**WDR5, WD repeat-containing protein 5 in Homo sapiens (entries 1 to 259 of 778)**

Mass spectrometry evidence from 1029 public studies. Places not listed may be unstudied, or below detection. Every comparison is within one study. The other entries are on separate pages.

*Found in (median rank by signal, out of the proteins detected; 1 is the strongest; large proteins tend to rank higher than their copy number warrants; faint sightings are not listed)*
- vertebral bone marrow: rank 180 of 760 (1 study)
- HEK293A cells: rank 500 of 4400 (1 study)
- D283 Med cells: rank 790 of 9600 (1 study)
- MAST109 cells: rank 830 of 8700 (1 study)
- PSN1 cells: rank 870 of 8900 (1 study)
- OECM-1 cells: rank 760 of 6700 (1 study)
- trophectoderm-like cells: rank 870 of 8600 (1 study)
- Mast97 cells: rank 900 of 8700 (1 study)
- Merkel cell carcinoma xenograft tumor (Homo sapiens with Mus musculus): rank 1100 of 11000 (1 study)
- tonsil: rank 740 of 5000 (1 study)
- AML blasts: rank 820 of 5800 (2 studies, 440 to 1200)
- KCNR cells: rank 1000 of 8700 (1 study)
- Capan-2 cells: rank 790 of 4900 (1 study)
- peripheral blood leukocytes: rank 730 of 4100 (1 study)
- TIG-3 cells: rank 940 of 6700 (1 study)
- CD34+ hematopoietic stem/progenitor cells: rank 1000 of 7000 (1 study)
- HLE-B3 cells: rank 840 of 4600 (1 study)
- VCaP cells: rank 990 of 6300 (2 studies, 560 to 1400)
- mobilized peripheral blood CD34+ cells: rank 1100 of 8300 (1 study)
- hESC-derived organoids: rank 1100 of 7200 (1 study)
- iPSC-derived midbrain progenitor cells: rank 1000 of 6700 (1 study)
- pelvis bone marrow: rank 960 of 5500 (1 study)
- mammary epithelial and breast cancer cell lines: rank 880 of 4300 (1 study)
- CD4+CCR6+ T cells: rank 950 of 5000 (1 study)
- HBLAK cells: rank 670 of 2400 (1 study)
- vertebra bone marrow: rank 1000 of 5400 (1 study)
- mammary xenograft tumor (Homo sapiens with Mus musculus): rank 1300 of 8100 (1 study)
- Flp-In T-REx 293 cells: rank 1300 of 8300 (1 study)
- HPNE cells: rank 1000 of 4900 (1 study)
- leukemic stem/progenitor cells: rank 1300 of 7800 (1 study)
- SK-N-BE(2) cells: rank 1200 of 6600 (2 studies, 1000 to 1300)
- ALL-SIL cells: rank 830 of 3300 (1 study)
- naive pluripotent stem cells: rank 960 of 4300 (1 study)
- LM2 cells: rank 1300 of 7400 (1 study)
- skull bone marrow: rank 980 of 4300 (1 study)
- OVCAR-3 cells: rank 1400 of 8700 (2 studies, 1100 to 1600)
- neural stem cells: rank 1400 of 8400 (2 studies, 1300 to 1400)
- low-grade serous ovarian cancer cells: rank 870 of 3400 (1 study)
- KYSE-270 cells: rank 1400 of 8300 (1 study)
- AML cells: rank 1200 of 5800 (4 studies, 1100 to 2000)
- cortical plate: rank 770 of 2600 (1 study)
- 1321N1 cells: rank 1600 of 11000 (1 study)
- iPSC-derived neural cells: rank 1400 of 8300 (1 study)
- NCI-H660 cells: rank 1500 of 9500 (1 study)
- iPSC-derived dopaminergic neurons: rank 1500 of 8800 (1 study)
- NT2-D1 cells: rank 1100 of 4800 (1 study)
- naive T cells: rank 1200 of 5400 (1 study)
- HEK293 Flp-In cells: rank 1500 of 8400 (1 study)
- 1411H cells: rank 730 of 2100 (1 study)
- NCI-H1650 cells: rank 930 of 3300 (1 study)
- urothelial tumoroids: rank 1000 of 3800 (1 study)
- neural progenitor cells: rank 1400 of 7500 (2 studies, 1300 to 1500)
- C-28/I2 cells: rank 1000 of 3800 (1 study)
- pluripotent stem cells: rank 1200 of 5600 (1 study)
- QBI-293 cells: rank 1400 of 7000 (1 study)
- SW1463 cells: rank 1500 of 8600 (1 study)
- osteosarcoma cells: rank 1400 of 7100 (1 study)
- embryonic stem cells: rank 1400 of 7100 (6 studies, 980 to 3800)
- SU.86.86 cells: rank 1500 of 7900 (1 study)
- ventricular zone: rank 840 of 2600 (1 study)
- HK-2 cells (Homo sapiens with Severe acute respiratory syndrome coronavirus 2): rank 1100 of 4300 (1 study)
- PEO1 cells: rank 1300 of 6300 (1 study)
- peripheral blood leukemia cells: rank 1300 of 5600 (3 studies, 1100 to 1300)
- HL-60 cells: rank 1200 of 4600 (6 studies, 830 to 1800)
- Flp-In 293 cells: rank 1500 of 7700 (1 study)
- CCRF-CEM cells: rank 1000 of 3600 (1 study)
- SNU-C5 cells (Homo sapiens with Escherichia coli): rank 1600 of 9100 (1 study)
- NCI-H292 cells: rank 1300 of 6000 (1 study)
- CD4+ T cells: rank 1500 of 7700 (2 studies, 1300 to 1800)
- RH36 cells: rank 1100 of 4300 (1 study)
- LS180 cells: rank 1800 of 11000 (1 study)
- LUHMES cells: rank 1200 of 4700 (2 studies, 710 to 1700)
- MIA PaCa-2 cells: rank 1300 of 5600 (10 studies, middle half 1100 to 1700)
- HMy2.C1R cells: rank 1500 of 7700 (1 study)
- HEL cells: rank 1300 of 5500 (1 study)
- Ewing sarcoma xenograft tumors (Homo sapiens with Mus musculus): rank 1300 of 5600 (1 study)
- SaOS-2 cells: rank 1300 of 5400 (2 studies, 600 to 2000)
- induced pluripotent stem cells: rank 1500 of 7200 (19 studies, middle half 1300 to 1900)
- Jurkat cells: rank 1400 of 6200 (17 studies, middle half 1300 to 1600)
- KARPAS-45 cells: rank 1000 of 3400 (1 study)
- medulloblastoma: rank 1600 of 7700 (2 studies, 1500 to 1600)
- RD cells: rank 1600 of 7700 (2 studies, 1200 to 1900)
- intrahepatic cholangiocarcinoma cell lines: rank 920 of 2700 (1 study)
- medulloblastoma tumor: rank 1600 of 8300 (1 study)
- ERα-CALUX cells: rank 1200 of 4700 (1 study)
- peripheral blood AML blasts: rank 1300 of 5500 (1 study)
- cervical squamous cell carcinoma cells: rank 1400 of 6300 (1 study)
- MOLT-16 cells: rank 1000 of 3400 (1 study)
- KM12L4a cells: rank 1400 of 5600 (1 study)
- pancreatic cancer cells: rank 1400 of 6300 (3 studies, 840 to 3200)
- SNU-C5 cells: rank 1600 of 8000 (1 study)
- SF188 cells: rank 960 of 2800 (1 study)
- HK-2 cells: rank 1200 of 4600 (2 studies, 520 to 2000)
- lung adenocarcinoma cells: rank 1600 of 7100 (2 studies, 490 to 2600)
- P12-ICHIKAWA cells: rank 1100 of 3300 (1 study)
- MFM223 and MDA-MB-231 cells: rank 1500 of 6900 (1 study)
- CD3+ T cells: rank 1000 of 3100 (1 study)
- low-grade serous ovarian carcinoma cell lines: rank 1400 of 5500 (1 study)
- SK-MEL-147 cells: rank 1700 of 8000 (1 study)
- prostate cancer cells: rank 1700 of 8400 (2 studies, 1000 to 2400)
- cerebral organoids: rank 1500 of 6100 (7 studies, 1200 to 2200)
- SK-N-BE(2) cells (Homo sapiens with Human alphaherpesvirus 3): rank 1400 of 5600 (1 study)
- iPSC-derived neuronal cells: rank 1700 of 7600 (1 study)
- HPB-ALL cells: rank 1100 of 3200 (1 study)
- memory T cells: rank 1400 of 5500 (1 study)
- BPH1 cells: rank 760 of 1600 (1 study)
- IMR-32 cells: rank 1100 of 3200 (1 study)
- HaCaT cells: rank 1200 of 3900 (7 studies, 690 to 1600)
- MD55A3 cells: rank 1700 of 7700 (1 study)
- BLM cells: rank 1700 of 7700 (1 study)
- WPMY-1 cells: rank 1100 of 3100 (1 study)
- U1 cells (Homo sapiens with Human immunodeficiency virus 1): rank 1600 of 6400 (1 study)
- A549 cells (Homo sapiens with Severe acute respiratory syndrome coronavirus 2): rank 1500 of 6000 (2 studies, 1400 to 1600)
- LOUCY cells: rank 1200 of 3600 (1 study)
- RKO cells: rank 1400 of 5200 (9 studies, middle half 1200 to 1900)
- HT-29 cells: rank 1700 of 7100 (6 studies, 790 to 3300)
- PEER cells: rank 1100 of 3400 (1 study)
- SK-N-SH cells: rank 1100 of 3300 (1 study)
- neural stem cell spheroids: rank 1000 of 2600 (1 study)
- T-REx-293 cells: rank 1700 of 7100 (2 studies, 1600 to 1800)
- SCC61 cells: rank 1100 of 3300 (1 study)
- AC16 cells (Homo sapiens with Severe acute respiratory syndrome coronavirus 2): rank 1300 of 4400 (1 study)
- giant cell tumor of bone cells: rank 1700 of 7000 (1 study)
- mesangial cells: rank 1600 of 6800 (1 study)
- Ewing sarcoma cells: rank 1700 of 7300 (1 study)
- pelvis: rank 1500 of 5400 (1 study)
- colon cancer cells: rank 1600 of 6100 (1 study)
- 293T cells (Homo sapiens with Severe acute respiratory syndrome coronavirus 2): rank 1800 of 7600 (1 study)
- stem cell-derived cerebral organoids: rank 1500 of 5600 (1 study)
- SW620 cells: rank 1600 of 6500 (5 studies, 1300 to 3200)
- LP-1 cells: rank 1800 of 8100 (1 study)
- HEK293 cells: rank 1600 of 6000 (47 studies, middle half 1300 to 2100)
- HSB-2 cells: rank 1200 of 3300 (1 study)
- HAP1 cells: rank 1700 of 7100 (11 studies, middle half 1400 to 2000)
- epithelial cells: rank 1100 of 2900 (1 study)
- SW1710 cells: rank 1000 of 2500 (1 study)
- hematopoietic stem cells: rank 1200 of 3500 (1 study)
- hCMEC/D3 cells: rank 1500 of 5500 (2 studies, 1000 to 2000)
- SK-N-SH cells (Homo sapiens with Japanese encephalitis virus): rank 1200 of 3200 (1 study)
- SH-SY5Y cells: rank 1800 of 7300 (14 studies, middle half 1500 to 2000)
- VM-Cub-1 cells: rank 1000 of 2400 (1 study)
- HSMM-C3 cells: rank 1300 of 4100 (1 study)
- HMC3 cells: rank 1900 of 8100 (2 studies, 1500 to 2200)
- vertebra: rank 1600 of 5700 (1 study)
- skull: rank 1500 of 5100 (1 study)
- A375 cells: rank 1600 of 6000 (13 studies, middle half 1400 to 2000)
- urothelial tumor cells: rank 1300 of 3700 (1 study)
- Huh7 cells (Homo sapiens with MERS coronavirus): rank 1700 of 6900 (1 study)
- SK-N-SH cells (Homo sapiens with West Nile virus): rank 1200 of 3200 (1 study)
- LS1034 cells: rank 1900 of 7900 (1 study)
- OV81.2 cells: rank 1800 of 7200 (1 study)
- HPAF-II cells: rank 1500 of 4900 (1 study)
- fibroblasts (Homo sapiens with Human betaherpesvirus 5): rank 1700 of 6900 (1 study)
- HCT116 cells: rank 1500 of 5400 (32 studies, middle half 1300 to 1800)
- NCM460 cells: rank 780 of 1300 (1 study)
- BEAS-2B cells: rank 1500 of 5100 (2 studies, 950 to 2100)
- NCI-H23 cells: rank 1600 of 5400 (2 studies, 1400 to 1700)
- MCF7 and T47D cells: rank 1800 of 7400 (1 study)
- NCI-H1975 cells: rank 1600 of 5500 (2 studies, 1400 to 1700)
- kidney organoids: rank 1300 of 3800 (2 studies, 1200 to 1500)
- Ramos cells: rank 1600 of 5500 (4 studies, 1100 to 2100)
- acute myeloid leukemia cells: rank 1400 of 4300 (1 study)
- SW48 cells: rank 1200 of 3400 (1 study)
- RPMI-8226 cells: rank 1700 of 6200 (2 studies)
- A673 cells: rank 1700 of 5900 (2 studies, 1200 to 2100)
- neuroblastoma cells: rank 1100 of 2700 (2 studies, 1000 to 1200)
- PC-3 and PC-3M cells: rank 1100 of 2600 (1 study)
- CD34+ bone marrow cells: rank 1400 of 4100 (1 study)
- intestinal organoid monolayers (Homo sapiens with microbial community): rank 1700 of 6300 (1 study)
- JeKo-1 cells: rank 1600 of 5500 (1 study)
- MV4-11 cells: rank 1700 of 6300 (6 studies, 1200 to 2000)
- patient-derived glioblastoma cells: rank 1400 of 4100 (1 study)
- HEK293T cells: rank 1600 of 5400 (43 studies, middle half 1300 to 2000)
- K562 cells: rank 1700 of 6000 (22 studies, middle half 1300 to 2100)
- THP-1 cells: rank 1600 of 5000 (16 studies, middle half 1100 to 1900)
- ChiPS4 cells: rank 1400 of 3900 (1 study)
- Caco-2 cells: rank 1700 of 6000 (4 studies, 1500 to 2600)
- thymus: rank 1200 of 3100 (1 study)
- OV231 cells: rank 1900 of 7200 (1 study)
- luminal progenitor cells: rank 1700 of 5800 (1 study)
- SEM cells: rank 2000 of 8100 (1 study)
- THP-1 cells (Homo sapiens with Semliki Forest virus): rank 1600 of 4900 (1 study)
- 1BR3-hTERT cells: rank 1900 of 7400 (1 study)
- metastatic pancreatic ductal adenocarcinoma tumor: rank 1900 of 7000 (1 study)
- NBL-S cells: rank 1400 of 3900 (1 study)
- renal proximal tubular epithelial cells (Homo sapiens with BK polyomavirus): rank 1900 of 7500 (1 study)
- HUVEC-CS cells: rank 1700 of 5900 (1 study)
- UT-7 cells: rank 1700 of 5900 (1 study)
- regulatory T cells: rank 1200 of 3100 (1 study)
- MEL202 R625G-DEG cells: rank 2000 of 7900 (1 study)
- AMO-1 cells: rank 1600 of 5300 (1 study)
- renal proximal tubular epithelial cells: rank 2000 of 7500 (1 study)
- HT-1080 cells: rank 1600 of 5000 (5 studies, 1200 to 2600)
- Huh7 cells: rank 1900 of 7200 (11 studies, middle half 1500 to 1900)
- iPSC-derived neurons: rank 1900 of 6800 (6 studies, 1200 to 2900)
- GAMG cells: rank 1900 of 7000 (2 studies, 1800 to 2000)
- cancer cell lines: rank 1900 of 6900 (2 studies, 1800 to 2000)
- brainstem organoids: rank 1200 of 3000 (1 study)
- blastocyst: rank 1700 of 5800 (1 study)
- MEG-01 cells: rank 1900 of 7300 (2 studies, 1300 to 2600)
- peripheral blood mononuclear cells: rank 1800 of 6100 (4 studies, 700 to 2900)
- MCF-7 cells: rank 1500 of 4600 (29 studies, middle half 1400 to 2000)
- OMM2.3 cells: rank 1300 of 3300 (1 study)
- NCI-H1568 cells: rank 1900 of 7200 (1 study)
- H9 embryonic stem cells: rank 1500 of 4600 (1 study)
- H1792 cells: rank 1200 of 2900 (1 study)
- urothelial cells (Homo sapiens with BK polyomavirus): rank 2000 of 7500 (1 study)
- skin tumor: rank 1800 of 6500 (1 study)
- urothelial cells: rank 2000 of 7500 (1 study)
- SW480 cells: rank 1900 of 6700 (8 studies, middle half 1500 to 2300)
- MOLT-4 cells: rank 1700 of 5600 (2 studies, 1600 to 1800)
- GSC456 glioblastoma stem cells: rank 1900 of 7000 (1 study)
- SCC13 cells: rank 1500 of 4400 (1 study)
- NLF cells: rank 1400 of 3600 (1 study)
- T-ALL cells: rank 1600 of 4800 (2 studies, 880 to 2300)
- LPS141 cells: rank 1900 of 6600 (1 study)
- Huh7 cells (Homo sapiens with Severe acute respiratory syndrome coronavirus 2): rank 1800 of 5900 (2 studies)
- OCI-AML2 cells: rank 1700 of 5200 (2 studies, 1200 to 2100)
- internal thoracic artery endothelial cells: rank 1300 of 3000 (1 study)
- NALM-6 cells: rank 2100 of 8100 (1 study)
- lentoid bodies: rank 2200 of 8700 (1 study)
- EOL-1 cells: rank 1800 of 5900 (1 study)
- HaCaT cells (Homo sapiens with Human alphaherpesvirus 1): rank 1800 of 5800 (1 study)
- EGI-1 cells: rank 1800 of 5800 (1 study)
- AC16 cells: rank 1900 of 6500 (2 studies, 1800 to 2000)
- OPM-2 cells: rank 2100 of 8100 (1 study)
- DAOY cells: rank 1800 of 5900 (2 studies, 1600 to 2100)
- LX-2 cells: rank 2000 of 7300 (2 studies, 2000 to 2100)
- ECRF24 cells: rank 1400 of 3300 (1 study)
- Panc 10.05 cells: rank 1800 of 5500 (1 study)
- iPSC-derived cardiac cells: rank 2000 of 6800 (1 study)
- ACH-3P cells: rank 1200 of 2600 (1 study)
- choroid plexus organoids: rank 1900 of 6300 (1 study)
- N/TERT-1 keratinocytes: rank 2000 of 6900 (1 study)
- Caco-2 cells (Homo sapiens with Severe acute respiratory syndrome coronavirus 2): rank 1700 of 5100 (4 studies, 1600 to 2200)
- Huh7 cells (Homo sapiens with SARS coronavirus): rank 1900 of 6500 (1 study)
- HD-MB03 cells: rank 1600 of 4300 (2 studies, 1200 to 1900)
- A549 cells (Homo sapiens with Simian adenovirus Y25 with Severe acute respiratory syndrome coronavirus 2): rank 1900 of 6400 (1 study)
- MCF10A cells: rank 1900 of 6000 (8 studies, middle half 1700 to 2400)
- conventional CD4+ T cells: rank 1300 of 3000 (1 study)
- lung tumor: rank 1800 of 5700 (4 studies, 1300 to 2400)
- 92-1 cells: rank 1300 of 2900 (1 study)
- Calu-3 cells: rank 2100 of 7400 (2 studies, 1600 to 2600)
- 2102Ep cells: rank 1400 of 3200 (1 study)
- H460 cells: rank 1700 of 4800 (2 studies, 1600 to 1800)
- THP-1 macrophages (Homo sapiens with Vaccinia virus): rank 2100 of 7200 (1 study)
- SCC-25 cells: rank 1400 of 3300 (1 study)
- BE(2)-C cells: rank 1800 of 5400 (2 studies)
- HepG2 cells: rank 1900 of 6000 (20 studies, middle half 1500 to 2100)
- A-498 cells: rank 1800 of 5300 (2 studies, 1500 to 2100)
- lymphoma cell lines: rank 2300 of 9100 (1 study)
- COR-L24 cells: rank 2300 of 8500 (1 study)
- ACHN cells: rank 1400 of 3400 (1 study)
- A431 cells: rank 1900 of 6200 (4 studies, 1600 to 2600)
- induced regulatory T cells: rank 1500 of 3500 (1 study)
- UM-UC-3 cells: rank 1600 of 4100 (2 studies, 1000 to 2100)
- gastric cancer cell lines: rank 2100 of 7500 (1 study)
- A375R cells: rank 1900 of 5600 (1 study)
- H441 cells: rank 2200 of 7700 (2 studies, 1800 to 2500)